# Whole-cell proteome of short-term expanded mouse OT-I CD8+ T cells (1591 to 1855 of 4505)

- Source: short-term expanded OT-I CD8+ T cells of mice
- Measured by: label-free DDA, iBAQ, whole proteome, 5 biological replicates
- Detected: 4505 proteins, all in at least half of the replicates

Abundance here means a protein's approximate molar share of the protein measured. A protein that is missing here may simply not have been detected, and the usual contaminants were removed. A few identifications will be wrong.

| rank | symbol | accession | share (ppm) |
| --- | --- | --- | --- |
| 1591 | Tmem33 | Q9CR67 | 46 |
| 1592 | Dpm1 | O70152 | 46 |
| 1593 | Timm9 | Q9WV98 | 46 |
| 1594 | Prpf38a | Q4FK66 | 46 |
| 1595 | Cybc1 | Q3TYS2 | 46 |
| 1596 | Wbp2 | P97765 | 46 |
| 1597 | Mtrex | Q9CZU3 | 46 |
| 1598 | FAM120A | Q6A0A9 | 46 |
| 1599 | Ccar1 | Q8CH18 | 46 |
| 1600 | Cops6 | O88545 | 46 |
| 1601 | Ablim1 | Q8K4G5 | 46 |
| 1602 | Mcts1 | Q9DB27 | 46 |
| 1603 | Adi1 | Q99JT9 | 46 |
| 1604 | Hdac2 | P70288 | 46 |
| 1605 | Rbpj | P31266 | 46 |
| 1606 | Cnot9 | Q9JKY0 | 46 |
| 1607 | Fkbp8 | O35465 | 45 |
| 1608 | Agfg1 | Q8K2K6 | 45 |
| 1609 | Denr | Q9CQJ6 | 45 |
| 1610 | Ccar2 | Q8VDP4 | 45 |
| 1611 | Sec62 | Q8BU14 | 45 |
| 1612 | Srpk1 | O70551 | 45 |
| 1613 | Mpst | Q99J99 | 45 |
| 1614 | Idh3g | P70404 | 45 |
| 1615 | Tpm1 | G5E8R0 | 45 |
| 1616 | Pitrm1 | Q8K411 | 45 |
| 1617 | Csnk2a2 | O54833 | 45 |
| 1618 | Brd4 | Q9ESU6 | 45 |
| 1619 | Ybx3 | Q9JKB3 | 45 |
| 1620 | Tsr1 | Q5SWD9 | 45 |
| 1621 | Gid8 | Q9D7M1 | 45 |
| 1622 | Acot9/Acot10 | Q9R0X4 | 45 |
| 1623 | Chmp1a | Q921W0 | 45 |
| 1624 | Sf3b5 | Q923D4 | 45 |
| 1625 | Ngdn | Q9DB96 | 45 |
| 1626 | Scfd1 | Q8BRF7 | 45 |
| 1627 | Snrnp27 | Q8K194 | 45 |
| 1628 | Ahnak | E9Q616 | 44 |
| 1629 | Prmt5 | Q8CIG8 | 44 |
| 1630 | Gsto1 | O09131 | 44 |
| 1631 | Emc3 | Q99KI3 | 44 |
| 1632 | Dr1 | Q91WV0 | 44 |
| 1633 | Ttc1 | Q91Z38 | 44 |
| 1634 | Ipo9 | Q91YE6 | 44 |
| 1635 | Trav14-2 | A0A0B4J1N7 | 44 |
| 1636 | Eif2b5 | Q8CHW4 | 44 |
| 1637 | Acadvl | P50544 | 44 |
| 1638 | Klf13 | Q9JJZ6 | 44 |
| 1639 | Selenof | Q9ERR7 | 44 |
| 1640 | Por | P37040 | 44 |
| 1641 | Ipo7 | Q9EPL8 | 44 |
| 1642 | Plec | Q9QXS1 | 44 |
| 1643 | Ero1a | Q8R180 | 44 |
| 1644 | Srp68 | Q8BMA6 | 44 |
| 1645 | Wdr18 | Q4VBE8 | 44 |
| 1646 | Tmed2 | Q9R0Q3 | 44 |
| 1647 | Fli1 | P26323 | 44 |
| 1648 | Gcn1 | E9PVA8 | 44 |
| 1649 | Isoc1 | Q91V64 | 43 |
| 1650 | Ciapin1 | Q8WTY4 | 43 |
| 1651 | Arhgef2 | Q60875 | 43 |
| 1652 | Ttll12 | Q3UDE2 | 43 |
| 1653 | Rap1a | P62835 | 43 |
| 1654 | Lrpap1 | P55302 | 43 |
| 1655 | Far1 | Q922J9 | 43 |
| 1656 | Polr2h | Q923G2 | 43 |
| 1657 | Ube2c | Q9D1C1 | 43 |
| 1658 | Snx2 | Q9CWK8 | 43 |
| 1659 | Pigs | Q6PD26 | 43 |
| 1660 | Emc8 | O70378 | 43 |
| 1661 | Mrpl27 | Q99N92 | 43 |
| 1662 | Slfn1 | Q9Z0I7 | 43 |
| 1663 | Bri3bp | Q8BXV2 | 43 |
| 1664 | Epsti1 | Q8VDI1 | 43 |
| 1665 | Itgb7 | P26011 | 42 |
| 1666 | Gmppb | Q8BTZ7 | 42 |
| 1667 | Dimt1 | Q9D0D4 | 42 |
| 1668 | Sec31a | Q3UPL0 | 42 |
| 1669 | Rpf2 | Q9JJ80 | 42 |
| 1670 | Nt5c3b | Q3UFY7 | 42 |
| 1671 | Dnm1l | Q8K1M6 | 42 |
| 1672 | Usp7 | Q6A4J8 | 42 |
| 1673 | Fam50a | Q9WV03 | 42 |
| 1674 | Gnas | P63094 | 42 |
| 1675 | Lypla1 | P97823 | 42 |
| 1676 | Zwint | Q9CQU5 | 42 |
| 1677 | Srsf4 | Q8VE97 | 42 |
| 1678 | Xpnpep1 | Q6P1B1 | 42 |
| 1679 | Mrpl21 | Q9D1N9 | 42 |
| 1680 | Rfc1 | P35601 | 42 |
| 1681 | Pds5b | Q4VA53 | 42 |
| 1682 | Tcf7 | Q00417 | 42 |
| 1683 | Rtn3 | Q9ES97 | 42 |
| 1684 | Ufm1 | P61961 | 42 |
| 1685 | Mta1 | Q8K4B0 | 42 |
| 1686 | Mrps28 | Q9CY16 | 41 |
| 1687 | Sar1b | Q9CQC9 | 41 |
| 1688 | Cstf1 | Q99LC2 | 41 |
| 1689 | Lman1 | Q9D0F3 | 41 |
| 1690 | Cd2 | P08920 | 41 |
| 1691 | Mdp1 | Q9D967 | 41 |
| 1692 | Rbm22 | Q8BHS3 | 41 |
| 1693 | Mbp | P04370 | 41 |
| 1694 | Ppme1 | Q8BVQ5 | 41 |
| 1695 | Smarcb1 | Q9Z0H3 | 41 |
| 1696 | Apbb1ip | Q8R5A3 | 41 |
| 1697 | Yy1/Yy2 | Q00899 | 41 |
| 1698 | Crnkl1 | P63154 | 41 |
| 1699 | Glrx5 | Q80Y14 | 41 |
| 1700 | Ube2v1 | Q9CZY3 | 41 |
| 1701 | Ftsj3 | Q9DBE9 | 41 |
| 1702 | Rrp12 | Q6P5B0 | 41 |
| 1703 | Nfyb | P63139 | 41 |
| 1704 | Ppp6r1 | Q7TSI3 | 41 |
| 1705 | Fxyd5 | P97808 | 41 |
| 1706 | Urod | P70697 | 41 |
| 1707 | Esyt2 | Q3TZZ7 | 41 |
| 1708 | Mycbp | Q9EQS3 | 41 |
| 1709 | Osgep | Q8BWU5 | 41 |
| 1710 | Pclaf | Q9CQX4 | 41 |
| 1711 | Ddx56 | Q9D0R4 | 41 |
| 1712 | Cyth4 | Q80YW0 | 40 |
| 1713 | Itgb1 | P09055 | 40 |
| 1714 | Zmpste24 | Q80W54 | 40 |
| 1715 | Mrpl39 | Q9JKF7 | 40 |
| 1716 | Memo1 | Q91VH6 | 40 |
| 1717 | Tubg1/Tubg2 | P83887 | 40 |
| 1718 | Stim1 | P70302 | 40 |
| 1719 | Smn1 | P97801 | 40 |
| 1720 | Vav1 | P27870 | 40 |
| 1721 | Mrpl14 | Q9D1I6 | 40 |
| 1722 | Acsl5 | Q8JZR0 | 40 |
| 1723 | Timm23 | Q9WTQ8 | 40 |
| 1724 | Mrpl13 | Q9D1P0 | 40 |
| 1725 | Arl3 | Q9WUL7 | 40 |
| 1726 | Plekha2 | Q9ERS5 | 40 |
| 1727 | Hscb | Q8K3A0 | 40 |
| 1728 | Ehd1 | Q9WVK4 | 40 |
| 1729 | Ptp4a2/Ptp4a1 | O70274 | 40 |
| 1730 | Agk | Q9ESW4 | 40 |
| 1731 | Cpsf3 | Q9QXK7 | 40 |
| 1732 | Mrpl57 | Q9CQF8 | 40 |
| 1733 | Nup155 | Q99P88 | 40 |
| 1734 | Rnpep | Q8VCT3 | 40 |
| 1735 | Exosc4 | Q921I9 | 39 |
| 1736 | Stt3a | P46978 | 39 |
| 1737 | Nmes1 | Q810Q5 | 39 |
| 1738 | Chrac1 | Q9JKP8 | 39 |
| 1739 | Mcrip1 | Q3UGS4 | 39 |
| 1740 | Ctsw | P56203 | 39 |
| 1741 | Stk24 | Q99KH8 | 39 |
| 1742 | Ctbp1 | O88712 | 39 |
| 1743 | Asns | Q61024 | 39 |
| 1744 | Inpp5d | Q9ES52 | 39 |
| 1745 | Vps28 | Q9D1C8 | 39 |
| 1746 | Tubb6 | Q922F4 | 39 |
| 1747 | Trappc3 | O55013 | 39 |
| 1748 | D8Ertd738e | Q8R1F0 | 39 |
| 1749 | Gps1 | Q99LD4 | 39 |
| 1750 | Gbp5 | Q8CFB4 | 39 |
| 1751 | Rad50 | P70388 | 39 |
| 1752 | Syf2 | Q9D198 | 39 |
| 1753 | Scamp2 | Q9ERN0 | 39 |
| 1754 | Ddx27 | Q921N6 | 39 |
| 1755 | Rad51 | Q08297 | 39 |
| 1756 | Arfgap2 | Q99K28 | 39 |
| 1757 | Aaas | P58742 | 39 |
| 1758 | Mrps33 | Q9D2R8 | 39 |
| 1759 | Pml | Q60953 | 39 |
| 1760 | Dpf2 | Q61103 | 39 |
| 1761 | Adk | P55264 | 38 |
| 1762 | Ykt6 | Q9CQW1 | 38 |
| 1763 | Git2 | E9PVA6 | 38 |
| 1764 | Bcl2 | P10417 | 38 |
| 1765 | Casp8 | O89110 | 38 |
| 1766 | Ptpn7 | Q8BUM3 | 38 |
| 1767 | Slc7a5 | Q9Z127 | 38 |
| 1768 | Rtn4 | Q99P72 | 38 |
| 1769 | Utp11 | Q9CZJ1 | 38 |
| 1770 | Rala/Ralb | P63321 | 38 |
| 1771 | Tubb2a | Q7TMM9 | 38 |
| 1772 | Dis3 | Q9CSH3 | 38 |
| 1773 | Mrps22 | Q9CXW2 | 38 |
| 1774 | Arhgef6 | Q8K4I3 | 38 |
| 1775 | Tma16 | Q9CR02 | 38 |
| 1776 | Apeh | Q8R146 | 38 |
| 1777 | Noc2l | Q9WV70 | 38 |
| 1778 | Mrpl55 | Q9CZ83 | 38 |
| 1779 | Utp15 | Q8C7V3 | 38 |
| 1780 | Impdh1 | P50096 | 38 |
| 1781 | Alad | P10518 | 38 |
| 1782 | Faf2 | Q3TDN2 | 38 |
| 1783 | Vps36 | Q91XD6 | 38 |
| 1784 | Bud23 | Q9CY21 | 38 |
| 1785 | Mpc2 | Q9D023 | 38 |
| 1786 | Gadd45gip1 | Q9CR59 | 38 |
| 1787 | Mtarc2 | Q922Q1 | 37 |
| 1788 | Acad9 | Q8JZN5 | 37 |
| 1789 | Sp1 | O89090 | 37 |
| 1790 | Rbm28 | Q8CGC6 | 37 |
| 1791 | Serpinb6 | Q60854 | 37 |
| 1792 | Praf2 | Q9JIG8 | 37 |
| 1793 | Thop1 | Q8C1A5 | 37 |
| 1794 | Yme1l1 | O88967 | 37 |
| 1795 | Plaa | P27612 | 37 |
| 1796 | Rab35 | Q6PHN9 | 37 |
| 1797 | Arfip1 | G5E8V9 | 37 |
| 1798 | Mad2l1 | Q9Z1B5 | 37 |
| 1799 | Ada | P03958 | 37 |
| 1800 | Pgam5 | Q8BX10 | 37 |
| 1801 | Atg3 | Q9CPX6 | 37 |
| 1802 | Stt3b | Q3TDQ1 | 37 |
| 1803 | Btf3l4 | Q9CQH7 | 37 |
| 1804 | Ndufaf2 | Q59J78 | 37 |
| 1805 | Gosr2 | O35166 | 37 |
| 1806 | Ergic1 | Q9DC16 | 37 |
| 1807 | Ehd4 | Q9EQP2 | 37 |
| 1808 | Ddi2 | A2ADY9 | 37 |
| 1809 | Prdm11 | A2AGX3 | 36 |
| 1810 | Grk6 | O70293 | 36 |
| 1811 | Lsm12 | Q9D0R8 | 36 |
| 1812 | Wdr43 | Q6ZQL4 | 36 |
| 1813 | Ubash3a | Q3V3E1 | 36 |
| 1814 | Kif15 | Q6P9L6 | 36 |
| 1815 | C1d | O35473 | 36 |
| 1816 | Bccip | Q9CWI3 | 36 |
| 1817 | Sart3 | Q9JLI8 | 36 |
| 1818 | Larp7 | Q05CL8 | 36 |
| 1819 | Isy1 | Q69ZQ2 | 36 |
| 1820 | Aacs | Q9D2R0 | 36 |
| 1821 | Lxn | P70202 | 36 |
| 1822 | Polr1c | P52432 | 36 |
| 1823 | Fmo5 | P97872 | 36 |
| 1824 | Hells | Q60848 | 36 |
| 1825 | Rexo4 | Q6PAQ4 | 36 |
| 1826 | Ormdl2/Ormdl1 | Q9CQZ0 | 36 |
| 1827 | Nmi | O35309 | 36 |
| 1828 | Ubap2 | Q91VX2 | 36 |
| 1829 | Ppp1r18 | Q8BQ30 | 36 |
| 1830 | Rida | P52760 | 35 |
| 1831 | Zc3h15 | Q3TIV5 | 35 |
| 1832 | Nrf1 | Q9WU00 | 35 |
| 1833 | Cyp51a1 | Q8K0C4 | 35 |
| 1834 | Gimap3/Gimap5 | Q99MI6 | 35 |
| 1835 | Vps35 | Q9EQH3 | 35 |
| 1836 | Mrpl46 | Q9EQI8 | 35 |
| 1837 | Stxbp2 | Q64324 | 35 |
| 1838 | Gnpda1 | O88958 | 35 |
| 1839 | Mpp1 | P70290 | 35 |
| 1840 | Gstt2 | Q61133 | 35 |
| 1841 | Gorasp2 | Q99JX3 | 35 |
| 1842 | Ppil3 | Q9D6L8 | 35 |
| 1843 | Pdcd11 | Q6NS46 | 35 |
| 1844 | Kif2a | P28740 | 35 |
| 1845 | Ap1m1 | P35585 | 35 |
| 1846 | Dck | P43346 | 35 |
| 1847 | Tmx3 | Q8BXZ1 | 35 |
| 1848 | Selplg | Q62170 | 35 |
| 1849 | Alg5 | Q9DB25 | 35 |
| 1850 | Dync1i2 | O88487 | 35 |
| 1851 | Gpd2 | Q64521 | 35 |
| 1852 | Surf6 | P70279 | 35 |
| 1853 | Nusap1 | Q9ERH4 | 35 |
| 1854 | Ak3 | Q9WTP7 | 35 |
| 1855 | Cd226 | Q8K4F0 | 35 |